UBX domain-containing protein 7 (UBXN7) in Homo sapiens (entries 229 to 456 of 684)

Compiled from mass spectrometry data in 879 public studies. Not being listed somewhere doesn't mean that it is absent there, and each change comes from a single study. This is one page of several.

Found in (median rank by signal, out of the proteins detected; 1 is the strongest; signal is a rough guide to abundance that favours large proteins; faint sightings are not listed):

  T-REx-293 cells | #2400 of 7100 (2 studies, 2300 to 2600)
  143B cells | #2000 of 4500 (1 study)
  SNU-C5 cells | #2600 of 8000 (1 study)
  HGEK-16 gingival keratinocytes (Homo sapiens with Aggregatibacter actinomycetemcomitans) | #1700 of 3300 (1 study)
  iPSC-derived dopaminergic neurons | #2700 of 8800 (1 study)
  Panc 10.05 cells | #2200 of 5500 (1 study)
  HGEK-16 gingival keratinocytes (Homo sapiens with Aggregatibacter aphrophilus) | #1700 of 3300 (1 study)
  AML cells | #2200 of 5800 (4 studies, 1600 to 2600)
  pancreatic duct-like organoids | #2100 of 5200 (2 studies, 1900 to 2300)
  colon cancer cells | #2300 of 6100 (1 study)
  VCaP cells | #2300 of 6300 (2 studies, 2100 to 2500)
  skin fibroblasts | #2100 of 4900 (4 studies, 1600 to 2600)
  HCC1937 cells | #1900 of 4100 (1 study)
  OCI-AML3 cells | #2100 of 5200 (2 studies, 1400 to 2900)
  LM2 cells | #2500 of 7400 (1 study)
  NCI-H292 cells | #2300 of 6000 (1 study)
  AsPC-1 cells | #2400 of 6700 (1 study)
  U251 cells | #2400 of 6600 (2 studies, 2400 to 2500)
  SW480 and SW620 cells | #1800 of 3700 (1 study)
  lung adenocarcinoma cells | #2500 of 7100 (2 studies, 2400 to 2700)
  H1975 cells | #1600 of 3000 (1 study)
  lung | #2800 of 8800 (3 studies, 2600 to 3500)
  Huh7 xenograft tumor (Homo sapiens with Mus musculus) | #2000 of 4400 (1 study)
  iPSC-derived myoblasts | #2300 of 5700 (1 study)
  placenta barrier model | #2500 of 7000 (1 study)
  A375 cells | #2300 of 5900 (14 studies, middle half 1800 to 3000)
  BLM cells | #2700 of 7700 (1 study)
  T2 cells | #2100 of 4700 (1 study)
  HepG2 cells | #2400 of 6400 (18 studies, middle half 2000 to 3000)
  NCI-H838 cells | #1700 of 3100 (1 study)
  MV4-11 cells | #2400 of 6300 (6 studies, 1300 to 3000)
  H9 embryonic stem cells | #2100 of 4600 (1 study)
  SK-MEL-147 cells | #2700 of 8000 (1 study)
  gastric cancer cell lines | #2700 of 7500 (1 study)
  T24 cells | #2700 of 7700 (2 studies)
  melanoma | #2600 of 7300 (3 studies, 1300 to 4800)
  HGEK-16 gingival keratinocytes | #1700 of 3100 (1 study)
  TIG-3 cells | #2500 of 6700 (1 study)
  dermal microvascular endothelial cells | #2500 of 6700 (2 studies, 2500 to 2600)
  BT-474 cells | #2400 of 5800 (4 studies, 2100 to 2700)
  HGEK-16 gingival keratinocytes (Homo sapiens with Aggregatibacter aphrophilus with Aggregatibacter actinomycetemcomitans) | #1800 of 3300 (1 study)
  Huh7 cells (Homo sapiens with SARS coronavirus) | #2500 of 6500 (1 study)
  EGI-1 cells | #2400 of 5800 (1 study)
  CD34+ bone marrow cells | #2000 of 4100 (1 study)
  SK-OV-3 cells | #2200 of 4800 (3 studies, 980 to 2500)
  HT-29 cells | #2800 of 8300 (4 studies, 2300 to 3100)
  A-498 cells | #2700 of 7400 (1 study)
  ALL-SIL cells | #1800 of 3300 (1 study)
  HK-2 cells | #2100 of 4600 (2 studies, 1200 to 3000)
  LNCaP cells | #2500 of 6400 (4 studies, 1900 to 3600)
  HEL cells | #2300 of 5500 (1 study)
  Hs 578T cells | #2400 of 5600 (2 studies, 1600 to 3200)
  SW48 cells | #1800 of 3400 (1 study)
  chronic lymphocytic leukemia cells | #2000 of 3800 (3 studies, 1900 to 2200)
  iPSC-derived neurons | #2600 of 6800 (6 studies, 1700 to 3300)
  metastatic pancreatic ductal adenocarcinoma tumor | #2600 of 7000 (1 study)
  PL45 cells | #1600 of 2500 (1 study)
  KURAMOCHI cells | #2300 of 5100 (1 study)
  HMEC-1 cells | #1800 of 3300 (1 study)
  UM-UC-3 cells | #2300 of 5200 (1 study)
  SUP-T1 cells | #1700 of 2700 (2 studies, 1500 to 1900)
  NCI-H1650 cells | #1800 of 3300 (1 study)
  iPSC-derived cardiac cells | #2600 of 6800 (1 study)
  urothelial tumor cells | #1900 of 3700 (1 study)
  NCI-H660 cells | #3100 of 9500 (1 study)
  BT-20 cells | #2900 of 8100 (1 study)
  ovarian clear cell carcinoma cells | #2500 of 6100 (1 study)
  lentoid bodies | #3000 of 8700 (1 study)
  RPMI-8226 cells | #2500 of 6200 (2 studies, 2300 to 2800)
  RCC4 cells | #2600 of 6300 (1 study)
  MDA-MB-231 cells | #2300 of 4900 (30 studies, middle half 1900 to 2600)
  THP-1 cells | #2300 of 5100 (15 studies, middle half 1900 to 2600)
  keratinocytes | #2100 of 4100 (2 studies, 1700 to 2400)
  DU145 cells | #2600 of 6200 (2 studies, 2400 to 2800)
  aortic endothelial cells | #3000 of 8600 (1 study)
  HaCaT cells | #2500 of 5800 (5 studies, 1100 to 3300)
  HD-MB03 cells | #2200 of 4300 (2 studies, 1800 to 2500)
  KM12SM cells | #2700 of 6700 (1 study)
  glioblastoma cells | #2700 of 6800 (4 studies, 2000 to 4100)
  HUVEC | #2800 of 7500 (4 studies, 1400 to 3200)
  K029A cells | #2700 of 6600 (1 study)
  prostate tumor orthograft (Homo sapiens with Mus musculus) | #1800 of 3000 (1 study)
  QH cells | #2000 of 3500 (1 study)
  H460 cells | #2700 of 6500 (1 study)
  Expi293F cells | #1900 of 3400 (1 study)
  OECM-1 cells | #2700 of 6700 (1 study)
  U2OS cells | #2700 of 6600 (13 studies, middle half 2300 to 2800)
  cultured cancer cells | #3100 of 8300 (1 study)
  Hep3B2.1-7 cells | #2700 of 6600 (1 study)
  DLD-1 cells | #2500 of 5600 (6 studies, 2200 to 3800)
  brainstem organoids | #1900 of 3000 (1 study)
  MDA-MB-468 cells | #2800 of 6700 (3 studies, 2600 to 2800)
  KARPAS-45 cells | #2000 of 3400 (1 study)
  brain endothelial cells | #3100 of 8500 (1 study)
  HPB-ALL cells | #1900 of 3200 (1 study)
  diffuse intrinsic pontine glioma cells | #1700 of 2600 (1 study)
  SKOV3-IP1 cells | #2700 of 6300 (1 study)
  spleen | #2000 of 3200 (1 study)
  differentiated neural progenitor cells | #2600 of 5900 (1 study)
  HSB-2 cells | #2000 of 3300 (1 study)
  HPAC cells | #2700 of 6100 (1 study)
  tumor | #2700 of 6200 (1 study)
  brain | #2500 of 5100 (3 studies, 1900 to 3500)
  MCF10A cells | #2900 of 6800 (6 studies, 2200 to 3300)
  LOUCY cells | #2100 of 3600 (1 study)
  teratoma | #2000 of 3400 (1 study)
  Calu-3 cells (Homo sapiens with Severe acute respiratory syndrome coronavirus 2) | #3000 of 7400 (4 studies, 2400 to 3700)
  dentate gyrus | #2500 of 4900 (1 study)
  myotubes | #2400 of 4800 (1 study)
  ABC-1 cells | #2000 of 3300 (1 study)
  bone marrow plasma cells | #2500 of 4900 (2 studies, 1800 to 3200)
  HCCLM3 cells | #2700 of 5800 (1 study)
  oral squamous cell carcinoma | #2400 of 4600 (1 study)
  CCRF-CEM cells | #2100 of 3600 (1 study)
  OV81.2 cells | #3000 of 7200 (1 study)
  articular chondrocytes | #3000 of 7200 (1 study)
  Capan-2 cells | #2500 of 4900 (1 study)
  HFFF-TERT fibroblasts | #3000 of 6900 (2 studies, 2900 to 3000)
  HepAD38 cells | #2400 of 4400 (1 study)
  colorectal tumor | #3200 of 8000 (2 studies, 2300 to 4200)
  umbilical vein endothelial cells | #2700 of 5600 (4 studies, 1600 to 3100)
  colon organoids | #3100 of 7500 (1 study)
  pheochromocytoma cells | #2200 of 3600 (1 study)
  Panc-1 cells | #2900 of 6600 (5 studies, 2100 to 3300)
  THP-1 cells (Homo sapiens with Mycobacterium marinum) | #2000 of 3100 (1 study)
  SCC13 cells | #2400 of 4400 (1 study)
  SNU-423 cells | #2900 of 6600 (1 study)
  LPS141 cells | #3000 of 6600 (1 study)
  P12-ICHIKAWA cells | #2100 of 3300 (1 study)
  HFFF-TERT fibroblasts (Homo sapiens with Vaccinia virus) | #3000 of 6900 (2 studies, 2900 to 3100)
  H1299 cells | #3100 of 7300 (3 studies, 2200 to 3900)
  peripheral blood mononuclear cells | #2800 of 6100 (4 studies, 1700 to 3200)
  Caco-2 cells (Homo sapiens with Severe acute respiratory syndrome coronavirus 2) | #2600 of 5100 (4 studies, 1600 to 3200)
  organotypic epidermis | #3000 of 6700 (1 study)
  2102Ep cells | #2100 of 3200 (1 study)
  internal thoracic artery endothelial cells | #2000 of 3000 (1 study)
  Patu-T cells | #1900 of 2800 (1 study)
  PEER cells | #2100 of 3400 (1 study)
  293T cells | #2700 of 5400 (2 studies, 2100 to 3300)
  iPSC-derived midbrain dopaminergic neurons | #3000 of 6800 (2 studies, 2900 to 3200)
  MUTZ-3 cells | #2400 of 4200 (1 study)
  hTERT RPE-1 cells | #3300 of 7800 (2 studies, 2400 to 4100)
  THP-1 macrophages | #2700 of 5200 (6 studies, 2000 to 3700)
  liver endothelial cells | #3400 of 8400 (1 study)
  iPSC-derived astrocytes (Homo sapiens with JC polyomavirus) | #3200 of 7600 (1 study)
  naive T cells | #2700 of 5400 (1 study)
  urothelial tumoroids | #2300 of 3800 (1 study)
  PC-3 cells | #3000 of 6400 (9 studies, middle half 2300 to 3000)
  breast tumor | #2800 of 5800 (2 studies, 2600 to 3100)
  memory T cells | #2800 of 5500 (1 study)
  WM239A cells | #3200 of 7200 (1 study)
  GAMG cells | #3100 of 7000 (2 studies, 2700 to 3500)
  acute myeloid leukemia cells | #2400 of 4300 (1 study)
  induced regulatory T cells | #2200 of 3500 (1 study)
  tonsil | #2700 of 5000 (1 study)
  KM12C cells | #3100 of 6800 (1 study)
  cardiac endothelial cells | #3500 of 8400 (1 study)
  RERF-LC-KJ cells | #2200 of 3300 (1 study)
  SCaBER cells | #2800 of 5400 (1 study)
  293T cells (Homo sapiens with Severe acute respiratory syndrome coronavirus 2) | #3300 of 7600 (1 study)
  hepatic progenitor cells | #2200 of 3400 (1 study)
  tumor pericytes | #2800 of 5600 (1 study)
  Huh7 cells (Homo sapiens with MERS coronavirus) | #3100 of 6900 (1 study)
  EA.hy926 cells | #3400 of 7900 (2 studies, 3100 to 3700)
  CD4+CCR6+ T cells | #2700 of 5000 (1 study)
  ARPE-19 cells | #3100 of 6600 (2 studies)
  cartilage chondrocytes | #2100 of 3100 (1 study)
  HaCaT cells (Homo sapiens with Human alphaherpesvirus 1) | #2900 of 5800 (1 study)
  pancreas | #3000 of 6300 (2 studies, 2100 to 4000)
  JHOC-5 cells | #3200 of 6900 (2 studies, 2300 to 4100)
  lung endothelial cells | #3500 of 8500 (1 study)
  exocrine pancreas | #2900 of 5800 (2 studies, 1900 to 3900)
  ovarian tumor | #3300 of 7300 (3 studies, 2400 to 3400)
  ERα-CALUX cells | #2600 of 4700 (1 study)
  iPSC-derived midbrain progenitor cells | #3100 of 6700 (1 study)
  A673 cells | #3000 of 5900 (2 studies, 2200 to 3700)
  Flp-In T-REx 293 cells | #3500 of 8300 (1 study)
  U-87 MG cells | #3400 of 7900 (2 studies, 3400 to 3500)
  A549 cells | #3300 of 7400 (16 studies, middle half 2900 to 3600)
  LS174T cells | #2700 of 4700 (2 studies, 2400 to 2900)
  cancer-associated fibroblasts | #3200 of 6700 (2 studies)
  pancreatic cancer cell lines | #2300 of 3500 (1 study)
  LS1034 cells | #3500 of 7900 (1 study)
  neutrophils | #2200 of 3200 (1 study)
  HFFF2 cells | #3200 of 6700 (1 study)
  colon | #3000 of 5800 (2 studies, 2100 to 3900)
  KGN cells | #2500 of 4100 (3 studies, 2300 to 3000)
  N/TERT keratinocytes | #2700 of 4700 (1 study)
  bronchial epithelial cells (Homo sapiens with Severe acute respiratory syndrome coronavirus 2) | #2900 of 5400 (1 study)
  H4 neuroglioma cells | #2300 of 3500 (1 study)
  blood neutrophils | #2600 of 4300 (3 studies, 2200 to 2900)
  synovial fibroblasts | #3100 of 6000 (1 study)
  kidney endothelial cells | #3700 of 8500 (1 study)
  activated CD4+ T cells | #2300 of 3400 (1 study)
  mammary epithelial and breast cancer cell lines | #2600 of 4300 (1 study)
  RH36 cells | #2600 of 4300 (1 study)
  HFFF-TERT fibroblasts (Homo sapiens with human cytomegalovirus) | #3000 of 5800 (1 study)
  LM3 cells | #2900 of 5300 (1 study)
  cerebellum | #2500 of 3800 (3 studies, 1800 to 2500)
  BT-549 cells | #3400 of 7000 (3 studies, 2000 to 3700)
  NCI-H2030 cells | #3200 of 6200 (1 study)
  BxPC-3 cells | #2300 of 3400 (2 studies, 2300 to 2400)
  KM12 cells | #3000 of 5500 (2 studies, 2600 to 3400)
  A549-ACE2 cells | #2900 of 5100 (3 studies, 2300 to 4100)
  HFFF2 cells (Homo sapiens with Human betaherpesvirus 5) | #3300 of 6800 (1 study)
  OVCAR-3 cells | #3800 of 8700 (2 studies, 3400 to 4100)
  liver metastasis | #3400 of 7000 (1 study)
  OE33 cells | #2700 of 4600 (2 studies, 1700 to 3700)
  MRC-5 cells | #2800 of 4700 (2 studies, 2100 to 3500)
  bronchial epithelial cells (Homo sapiens with Severe acute respiratory syndrome-related coronavirus) | #3000 of 5400 (1 study)
  esophagus | #3200 of 6000 (1 study)
  A549-hACE2 cells | #3400 of 6700 (1 study)
  MFM223 and MDA-MB-231 cells | #3400 of 6900 (1 study)
  foreskin fibroblasts | #3500 of 7200 (1 study)
  blood outgrowth endothelial cells | #3800 of 8300 (1 study)
  bronchial epithelial cells | #3000 of 5500 (1 study)
  Calu-3 cells | #3500 of 7400 (2 studies, 3200 to 3900)
  A549-hACE2 cells (Homo sapiens with Severe acute respiratory syndrome coronavirus 2) | #3400 of 6700 (1 study)
  luminal progenitor cells | #3200 of 5800 (1 study)
  granulosa cells | #3000 of 5200 (2 studies, 2800 to 3100)
  A1847 cells | #2700 of 4400 (1 study)
  SK-N-SH cells (Homo sapiens with Severe acute respiratory syndrome coronavirus 2) | #2800 of 4600 (1 study)
  adrenal gland | #3500 of 6900 (2 studies, 3400 to 3600)
  lung microvascular endothelial cells | #2800 of 4600 (1 study)
  pancreatic islets | #2900 of 4700 (3 studies, 1300 to 3700)
  IMR-90 cells | #3600 of 7500 (1 study)
  astrocytes | #2600 of 4000 (2 studies, 1700 to 3600)
  anterior lens capsule | #3100 of 5500 (1 study)